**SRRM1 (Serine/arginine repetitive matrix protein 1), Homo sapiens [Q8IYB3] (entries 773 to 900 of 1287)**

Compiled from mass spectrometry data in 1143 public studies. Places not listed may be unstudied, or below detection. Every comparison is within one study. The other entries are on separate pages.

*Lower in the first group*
• SARS-CoV infection (48 h) vs mock — human Huh7 hepatoma cells — 1.9-fold (n=3)
• day 1 vs day 0 of neuronal differentiation — H9 human embryonic stem cells differentiating into induced neurons by NGN2 induction — 2.3-fold (n=2)
• day 2 vs day 0 of neuronal differentiation — H9 human embryonic stem cells differentiating into induced neurons by NGN2 induction — 2.8-fold (n=2)
• day 4 vs day 0 of neuronal differentiation — H9 human embryonic stem cells differentiating into induced neurons by NGN2 induction — 2.8-fold (n=2)
• day 6 vs day 0 of neuronal differentiation — H9 human embryonic stem cells differentiating into induced neurons by NGN2 induction — 2.4-fold (n=2); this study has 3 more such comparisons
• 9 days of differentiation vs undifferentiated iPSCs — human iPSC-derived NGN2-induced glial-free excitatory neurons (igNeurons) differentiated from iPSCs — 1.7-fold (n=3)
• day 40 neurons vs undifferentiated iPSCs — human iPSC-derived NGN2-induced glial-free excitatory neurons (igNeurons) differentiated from iPSCs — 4.3-fold (n=3)
• pro-fibrotic conditions (no bFGF, higher seeding density) vs control (bFGF) — decellularized extracellular matrix deposited by iPSC-derived cardiac fibroblasts — 2.1-fold (n=3)
• iPSC-derived endothelial cells (day 21) vs undifferentiated iPSCs — human iPSC-derived endothelial cells vs human induced pluripotent stem cells — 2.6-fold (n=3)
• day 10 of neuronal differentiation vs undifferentiated iPSCs — human KOLF2.1J iPSCs differentiated into neurons in culture — 1.5-fold (n=5)
• day 14 of neuronal differentiation vs undifferentiated iPSCs — human KOLF2.1J iPSCs differentiated into neurons in culture — 1.9-fold (n=5)
• day 21 of neuronal differentiation vs undifferentiated iPSCs — human KOLF2.1J iPSCs differentiated into neurons in culture — 1.8-fold (n=5)
• day 28 of neuronal differentiation vs undifferentiated iPSCs — human KOLF2.1J iPSCs differentiated into neurons in culture — 1.9-fold (n=5)
• day 11 of differentiation vs day 0 iPSCs — human Ff-I01 iPSCs differentiated into hepatocyte-like cells in 2D culture — 1.6-fold (n=3)
• day 13 of differentiation vs day 0 iPSCs — human Ff-I01 iPSCs differentiated into hepatocyte-like cells in 2D culture — 2.4-fold (n=3)
• day 17 of differentiation vs day 0 iPSCs — human Ff-I01 iPSCs differentiated into hepatocyte-like cells in 2D culture — 4.5-fold (n=2)
• day 21 of differentiation vs day 0 iPSCs — human Ff-I01 iPSCs differentiated into hepatocyte-like cells in 2D culture — 3.6-fold (n=3)
• ATP6V1E1 knockdown vs non-targeting control — lysosomes isolated by Lyso-IP from human K562 CRISPRi cells (total lysosomal extract) — 2.7-fold (n=3)
• day 15 of differentiation vs day 0, wild type — human LUHMES cells differentiated towards neurons in culture — 1.8-fold (n=3)
• M1 macrophages vs monocytes — monocyte-derived myeloid cells from healthy human blood donors vs monocytes from healthy human blood donors — 2.5-fold (n=3)
• M2 macrophages vs monocytes — monocyte-derived myeloid cells from healthy human blood donors vs monocytes from healthy human blood donors — 2-fold (n=3)
• palbociclib (7 days) vs DMSO, in serum-containing medium — human MDA-MB-231 breast cancer cells — 1.6-fold (n=2)
• palbociclib (7 days) vs DMSO, serum-free medium for the last 24 h — human MDA-MB-231 breast cancer cells — 1.4-fold (n=3)
• CPYPP (10 µM, 24 h) vs untreated — human MDA-MB-435 cells — 2.1-fold (n=2)
• wild-type COX4I1 cDNA vs empty vector — mitochondria isolated from COX4I1-knockout human MOLM-13 leukemia cells — 1.4-fold (n=3)
• IGF1 supplementation vs none, day 3 of differentiation — primary human myotubes differentiated in culture from skeletal muscle myoblasts in serum-free medium — 1.7-fold (n=4)
• 3D neurosphere culture vs 2D monolayer culture — iPSC-derived neural stem cells from human donors — 1.3-fold (n=5)
• doxycycline-induced CDS2 knockout vs DMSO vehicle — human OMM2.5 uveal melanoma cells expressing Cas9 with a doxycycline-inducible CDS2 sgRNA — 1.5-fold (n=3)
• day 59 duct-like organoids vs day 13 pancreatic progenitors — pancreatic cells differentiated in vitro from human embryonic stem cell line HUES8 — 1.3-fold (n=3)
• day 18 vs day 0 of neuronal induction, 2D culture — human ReNcell neural stem cells differentiated into neurons — 1.7-fold (n=2)
• periprosthetic joint infection vs non-infectious arthroplasty failure — sonicate fluid from arthroplasty components removed at revision surgery from people — 1.8-fold (n=24)
• Sertoli cell only syndrome vs obstructive azoospermia with normal spermatogenesis — formalin-fixed paraffin-embedded testis biopsies from men with azoospermia — 2.7-fold (n=9)
• Sertoli cell only syndrome vs hypospermatogenesis — formalin-fixed paraffin-embedded testis biopsies from men with azoospermia — 1.8-fold (n=9)
• aging vs control — human WI-38 fibroblast cells — 2.1-fold

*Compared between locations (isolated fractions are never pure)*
• embryonal carcinoma cells vs foreskin fibroblasts — Homo sapiens — 2.4-fold higher (n=3)
• nucleus vs cytosol, resting cells — Homo sapiens CD4+ T cells — 2.5-fold higher (n=3)
• membrane/organelle fraction vs cytosol, resting cells — Homo sapiens CD4+ T cells — 2.6-fold higher (n=3)
• nucleus vs cytoplasm in mock-infected cells — Homo sapiens cultured cells — 18-fold higher (n=4)
• embryonic stem cells vs foreskin fibroblasts — Homo sapiens — 2.6-fold higher (n=3)
• fibroblasts vs iPSCs — Homo sapiens — 1.8-fold lower (n=3)
• foreskin fibroblasts vs H9 embryonic stem cells — Homo sapiens — 1.8-fold lower (n=3)
• foreskin fibroblasts vs HS980 embryonic stem cells — Homo sapiens — 1.6-fold lower (n=3)
• nuclear vs cytoplasmic fraction, mock-infected — Homo sapiens foreskin fibroblasts — 3.8-fold higher (n=3)
• nuclear fraction vs cytoplasmic fraction — Homo sapiens HEK293F cells — 13-fold higher (n=4)
• microsomes vs cell lysate — human HEK293T cells expressing cleavable epitope-tagged REEP5 — 1.5-fold lower (n=3)
• microsomes vs cell lysate — human HEK293T cells expressing cleavable epitope-tagged SEC61b — 1.4-fold lower (n=3)
• HUVECs vs iPSCs — Homo sapiens — 4.4-fold lower (n=3)
• neurites vs somata, wild-type ZNF804A — Homo sapiens iPSC-derived cortical neurons — 2.1-fold lower (n=5)
• 100,000 g pellet vs 10,000 g pellet — extracellular vesicles from conditioned medium of human Jurkat cells — 2.1-fold higher (n=3)
• CD44-negative GLAST-negative oligodendrocyte-like cells vs CD44-positive GLAST-positive astrocyte-like cells — sorted cells of the IDH1-mutant astrocytoma-derived line LGG275 after growth factor withdrawal — 1.7-fold higher (n=3)
• nucleus vs whole cell input — human neural stem cells — 1.9-fold higher (n=4)
• nucleus vs cytosol — human neural stem cells — 2.3-fold higher (n=4)
• skull vs pelvis — Homo sapiens — 1.8-fold lower (n=15)
• small membrane-bound remnants vs cell lysate — human SW620 colorectal cancer cells — quantified only in SW620 lysate (n=3)

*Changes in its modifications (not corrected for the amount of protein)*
• K472 acetylation (Q8IYB3): KANSL2 knockout vs wild type — human JJN3 multiple myeloma cells — 1.3-fold higher (n=4)
• S10 phosphorylation (Q8IYB3): brigatinib (2.5 µM, 1 h) vs untreated — human OVCAR-8 ovarian cancer cells — 4.5-fold lower (n=3)
• S10 phosphorylation (Q8IYB3): USP7 inhibitor (4 h) vs untreated — human retinal pigment epithelial cells — 1.9-fold higher (n=2)
• S10 phosphorylation (Q8IYB3): okadaic acid vs untreated — human retinal pigment epithelial cells — 5-fold higher (n=3)
• S10 phosphorylation (Q8IYB3): DYRK1A(WT)-SFB overexpression vs parental — human RPE-1 retinal pigment epithelial cells — 1.8-fold lower (n=4)
• S10 phosphorylation (Q8IYB3): kinase-dead DYRK1A(K188R)-SFB vs wild-type DYRK1A-SFB overexpression — human RPE-1 retinal pigment epithelial cells — 1.7-fold higher (n=4)
• S10 phosphorylation (Q8IYB3): 4 days vs 0 min of differentiation — human pluripotent stem cells differentiating into cerebral organoids — 1.7-fold higher (n=4)
• S10 phosphorylation (Q8IYB3): 8 days vs 0 min of differentiation — human pluripotent stem cells differentiating into cerebral organoids — 1.9-fold higher (n=4)
• S161 phosphorylation (Q8IYB3): vvDD-IL2 vaccinia virus infection vs mock — human PANC-1 pancreatic carcinoma cells — 1.7-fold higher (n=4)
• S162 phosphorylation (Q8IYB3): vvDD-IL2 vaccinia virus infection vs mock — human PANC-1 pancreatic carcinoma cells — 1.6-fold higher (n=4)
• S207 phosphorylation (Q8IYB3): activation for 6 h vs unstimulated — human Jurkat T cells — 1.6-fold lower (n=3)
• S207 phosphorylation (Q8IYB3): 1 day vs 0 min of differentiation — human pluripotent stem cells differentiating into cerebral organoids — 1.5-fold lower (n=4)
• S207 phosphorylation (Q8IYB3): 4 days vs 0 min of differentiation — human pluripotent stem cells differentiating into cerebral organoids — 1.7-fold lower (n=4)
• S207 phosphorylation (Q8IYB3): 8 days vs 0 min of differentiation — human pluripotent stem cells differentiating into cerebral organoids — 2-fold lower (n=4)
• S209 phosphorylation (Q8IYB3): 1 day vs 0 min of differentiation — human pluripotent stem cells differentiating into cerebral organoids — 1.4-fold lower (n=4)
• S209 phosphorylation (Q8IYB3): LB-100 (4 µM, 12 h) vs untreated — human SW-480 colorectal adenocarcinoma cells — 1.8-fold lower (n=4)
• S209 phosphorylation (Q8IYB3): MRTX1257 (72 h) vs DMSO — human SW837 colorectal cancer cells — 5.9-fold higher (n=4)
• S209 and/or S211 phosphorylation (Q8IYB3): USP7 inhibitor (4 h) vs untreated — human retinal pigment epithelial cells — 1.9-fold lower (n=2)
• S209 and/or S211 phosphorylation (Q8IYB3): okadaic acid vs untreated — human retinal pigment epithelial cells — 1.5-fold lower (n=3)
• S211 phosphorylation (Q8IYB3): ARS-1620 (24 h) vs DMSO — human MIA PaCa-2 pancreatic cancer cells grown in 3D ultra-low adherence culture — 15-fold higher (n=3)
• S211 phosphorylation (Q8IYB3): 1 day vs 0 min of differentiation — human pluripotent stem cells differentiating into cerebral organoids — 1.3-fold lower (n=4)
• S211 phosphorylation (Q8IYB3): 4 days vs 0 min of differentiation — human pluripotent stem cells differentiating into cerebral organoids — 1.8-fold lower (n=4)
• S211 phosphorylation (Q8IYB3): MRTX1257 (72 h) vs DMSO — human SW837 colorectal cancer cells — 5.3-fold higher (n=4)
• S234 phosphorylation (Q8IYB3): Salmonella infection (30 min) vs uninfected — human HCT116 cells — 1.9-fold lower (n=3)
• S234 phosphorylation (Q8IYB3): Salmonella infection for 2 h vs 30 min — human HCT116 cells — 1.8-fold higher (n=3)
• S240 phosphorylation (Q8IYB3): vvDD-IL2 vaccinia virus infection vs mock — human PANC-1 pancreatic carcinoma cells — 1.5-fold higher (n=4)
• S260 phosphorylation (Q8IYB3): CT45 siRNA vs control siRNA, untreated — human 59M ovarian cancer cells — 1.5-fold lower (n=4)
• S260 phosphorylation (Q8IYB3): CT45 siRNA vs control siRNA, carboplatin — human 59M ovarian cancer cells — 1.9-fold lower (n=4)
• S260 phosphorylation (Q8IYB3): SARS-CoV-2 infection (24 h) vs mock — human A549-ACE2 cells — 1.6-fold higher (n=3)
• S260 phosphorylation (Q8IYB3): osimertinib-resistant AZR3 vs sensitive parental, both treated with 50 nM osimertinib for 1 h — human H1975 lung adenocarcinoma cells — 2-fold lower (n=3)
• S260 phosphorylation (Q8IYB3): osimertinib-resistant AZR4 vs sensitive parental, both treated with 50 nM osimertinib for 1 h — human H1975 lung adenocarcinoma cells — 1.6-fold lower (n=3)
• S260 phosphorylation (Q8IYB3): z-VAD-FMK added to carfilzomib vs carfilzomib alone — human MM.1S multiple myeloma cells — 1.5-fold lower (n=3)
• S260 phosphorylation (Q8IYB3): okadaic acid vs untreated — human retinal pigment epithelial cells — 1.5-fold lower (n=3)
• S260 phosphorylation (Q8IYB3): 2 µM rosiglitazone vs solvent control — differentiated human SGBS adipocytes at day 12 — 1.6-fold lower (n=4)
• S260 phosphorylation (Q8IYB3): SCF (8 min) vs untreated — human skin-derived mast cells cultured from skin — 21-fold lower (n=3)
• S260 phosphorylation (Q8IYB3): SCF (30 min) vs untreated — human skin-derived mast cells cultured from skin — 19-fold lower (n=3)
• S260 phosphorylation (Q8IYB3): SCF (8 min) vs untreated — human skin-derived mast cells cultured from foreskin tissue — 21-fold lower (n=3)
• S260 phosphorylation (Q8IYB3): SCF (30 min) vs untreated — human skin-derived mast cells cultured from foreskin tissue — 19-fold lower (n=3)
• S290 phosphorylation (Q8IYB3): vvDD-IL2 vaccinia virus infection vs mock — human PANC-1 pancreatic carcinoma cells — 2.4-fold higher (n=4)
• S290 and/or S292 phosphorylation (Q8IYB3): monkeypox virus infection (24 h) vs mock — human foreskin fibroblast HFF-1 cells — 4.1-fold higher (n=5)
• S290 and/or S292 phosphorylation (Q8IYB3): activation for 6 h vs unstimulated — human Jurkat T cells — 3.5-fold lower (n=3)
• S292 phosphorylation (Q8IYB3): vvDD-IL2 vaccinia virus infection vs mock — human PANC-1 pancreatic carcinoma cells — 1.6-fold higher (n=4)
• S292 phosphorylation (Q8IYB3): 1 day vs 0 min of differentiation — human pluripotent stem cells differentiating into cerebral organoids — 1.3-fold lower (n=4)
• S292 phosphorylation (Q8IYB3): 8 days vs 0 min of differentiation — human pluripotent stem cells differentiating into cerebral organoids — 1.5-fold lower (n=4)
• S294 phosphorylation (Q8IYB3): activation for 6 h vs unstimulated — human Jurkat T cells — 2.7-fold lower (n=3)
• S294 phosphorylation (Q8IYB3): vvDD-IL2 vaccinia virus infection vs mock — human PANC-1 pancreatic carcinoma cells — 1.4-fold higher (n=4)
• S379 phosphorylation (Q8IYB3): activation for 6 h vs unstimulated — human Jurkat T cells — 1.5-fold lower (n=3)
• S379 phosphorylation (Q8IYB3): activation for 18 h vs unstimulated — human Jurkat T cells — 1.6-fold higher (n=3)
• S379 and/or S380 phosphorylation (Q8IYB3): DYRK1A(WT)-SFB overexpression vs parental — human RPE-1 retinal pigment epithelial cells — 1.4-fold lower (n=4)
• S380 phosphorylation (Q8IYB3): MRTX1257 (72 h) vs DMSO — human SW837 colorectal cancer cells — 2.1-fold higher (n=4)
• S389 phosphorylation (Q8IYB3): CT45 siRNA vs control siRNA, carboplatin — human 59M ovarian cancer cells — 1.6-fold higher (n=4)
• S389 phosphorylation (Q8IYB3): z-VAD-FMK added to carfilzomib vs carfilzomib alone — human MM.1S multiple myeloma cells — 8.8-fold lower (n=3)
• S389 phosphorylation (Q8IYB3): okadaic acid vs untreated — human retinal pigment epithelial cells — 1.4-fold lower (n=3)
• S389 phosphorylation (Q8IYB3): differentiated adipocytes (solvent) vs preadipocytes — differentiated human SGBS adipocytes at day 12 vs human SGBS preadipocytes — 6.1-fold lower (n=4)
• S389 phosphorylation (Q8IYB3): MRTX1257 (72 h) vs DMSO — human SW837 colorectal cancer cells — 2-fold higher (n=4)
• S391 phosphorylation (Q8IYB3): 24 h after ionizing irradiation vs not irradiated, scrambled shRNA — human ACHN kidney cancer cells with scrambled shRNA — 150-fold lower (n=4)
• S391 phosphorylation (Q8IYB3): activation for 6 h vs unstimulated — human Jurkat T cells — 1.5-fold higher (n=3)
• S391 phosphorylation (Q8IYB3): z-VAD-FMK added to carfilzomib vs carfilzomib alone — human MM.1S multiple myeloma cells — 4.3-fold lower (n=3)
• S391 phosphorylation (Q8IYB3): vvDD-IL2 vaccinia virus infection vs mock — human PANC-1 pancreatic carcinoma cells — 1.4-fold higher (n=4)
• S391 phosphorylation (Q8IYB3): GLP-1 (100 nM) vs buffer with 10 mM glucose — human pancreatic islets from an organ donor — 4.4-fold higher (n=4)
• S391 phosphorylation (Q8IYB3): differentiated adipocytes (solvent) vs preadipocytes — differentiated human SGBS adipocytes at day 12 vs human SGBS preadipocytes — 14-fold lower (n=4)
• S391 phosphorylation (Q8IYB3): MRTX1257 (72 h) vs DMSO — human SW837 colorectal cancer cells — 2.5-fold higher (n=4)
• S391 phosphorylation (Q8IYB3): hypoxia and glucose deprivation vs normoxia and glucose-replete — human T24 bladder cancer cells — 1.7-fold higher (n=3)
• S393 phosphorylation (Q8IYB3): CT45 siRNA vs control siRNA, carboplatin — human 59M ovarian cancer cells — 1.6-fold higher (n=4)
• S393 phosphorylation (Q8IYB3): z-VAD-FMK added to carfilzomib vs carfilzomib alone — human MM.1S multiple myeloma cells — 5.8-fold lower (n=3)
• S393 phosphorylation (Q8IYB3): okadaic acid vs untreated — human retinal pigment epithelial cells — 1.4-fold lower (n=3)
• S393 phosphorylation (Q8IYB3): differentiated adipocytes (solvent) vs preadipocytes — differentiated human SGBS adipocytes at day 12 vs human SGBS preadipocytes — 4.9-fold lower (n=4)
• S393 phosphorylation (Q8IYB3): MRTX1257 (24 h) vs DMSO — human SW837 colorectal cancer cells — 1.7-fold higher (n=4)
• S393 phosphorylation (Q8IYB3): MRTX1257 (72 h) vs DMSO — human SW837 colorectal cancer cells — 3.8-fold higher (n=4)
• S402 phosphorylation (Q8IYB3): CT45 siRNA vs control siRNA, carboplatin — human 59M ovarian cancer cells — 1.7-fold higher (n=4)
• S402 phosphorylation (Q8IYB3): MRTX1257 (24 h) vs DMSO — human NCI-H358 lung cancer cells — 2-fold higher (n=4)
• S402 phosphorylation (Q8IYB3): kinase-dead DYRK1A(K188R)-SFB vs wild-type DYRK1A-SFB overexpression — human RPE-1 retinal pigment epithelial cells — 1.3-fold lower (n=4)
• S402 and/or T406 phosphorylation (Q8IYB3): okadaic acid vs untreated — human retinal pigment epithelial cells — 1.3-fold lower (n=3)
• S414 phosphorylation (Q8IYB3): mavacamten vs DMSO control — human cardiac organoids derived from pluripotent stem cells in culture — 70-fold higher (n=4)